Title: fbp, Fructose-1,6-bisphosphatase class 1 in Bordetella pertussis

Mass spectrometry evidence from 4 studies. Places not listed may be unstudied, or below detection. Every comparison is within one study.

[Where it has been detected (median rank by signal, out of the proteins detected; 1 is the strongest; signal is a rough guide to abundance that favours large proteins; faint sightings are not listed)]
cultured cells	no. 260 of 1500 (4 studies, 170 to 380)

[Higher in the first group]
iron-depleted vs iron-replete medium, hfq mutant, in Bordetella pertussis Tohama I cultured in Steiner-Scholte medium: 2× (n=4)
50 mM MgSO4 modulating conditions vs non-modulating conditions, in wild type, in Bordetella pertussis Tohama I cells grown in Stainer-Scholte medium: 1.6× (n=5)

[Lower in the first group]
JN1 rplN 5'-UTR mutant vs wild type, in TCA-precipitated culture supernatant of Bordetella pertussis Tohama I grown in Stainer-Scholte medium: 1.8× (n=3)